**IGHV1-69-2, Immunoglobulin heavy variable 1-69-2, Homo sapiens [A0A0G2JMI3]**

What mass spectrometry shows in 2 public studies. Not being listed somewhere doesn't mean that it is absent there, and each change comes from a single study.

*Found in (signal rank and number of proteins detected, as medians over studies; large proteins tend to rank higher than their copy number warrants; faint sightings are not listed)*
  bronchoalveolar lavage fluid: #740 of 1800 (1 study)
  surgical drain fluid: #970 of 1700 (1 study)

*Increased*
  active pulmonary tuberculosis vs healthy controls [blood serum from people]: 2.7× (n=10)